== aruC Succinylornithine transaminase/acetylornithine aminotransferase, Pseudomonas aeruginosa ==

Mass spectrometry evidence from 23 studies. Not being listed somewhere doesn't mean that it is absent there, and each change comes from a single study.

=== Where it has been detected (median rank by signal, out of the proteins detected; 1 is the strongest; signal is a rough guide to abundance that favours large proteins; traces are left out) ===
• pellicle biofilm; #52 of 1800 (1 study)
• cultured cells; #200 of 2500 (18 studies, middle half 130 to 300)
• intracellular in epithelial cells (Pseudomonas aeruginosa with Homo sapiens); #420 of 4200 (1 study)
• cultured cells (Pseudomonas aeruginosa with Pseudomonas phage phiKZ); #450 of 3000 (2 studies, 290 to 600)
• cultured cells (Pseudomonas aeruginosa with Pseudomonas phage WCHPA-P1); #580 of 3400 (1 study)

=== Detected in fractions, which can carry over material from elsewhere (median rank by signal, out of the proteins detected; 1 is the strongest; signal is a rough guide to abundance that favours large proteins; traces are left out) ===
• cultured cells, membranes; #220 of 3600 (1 study)
• cultured cells, culture medium; #100 of 590 (1 study)
• cultured cells, soluble fraction; #210 of 2200 (1 study)

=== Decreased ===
• Pseudomonas aeruginosa clinical isolate LESB58 grown in cation-adjusted Mueller-Hinton broth; carbenicillin (4 h) vs untreated 4 h control: 1.8-fold (n=4)
• Pseudomonas aeruginosa cultured in LB medium to early stationary phase; oxaborole-resistant mutant 11 vs wild type: 1.6-fold (n=4)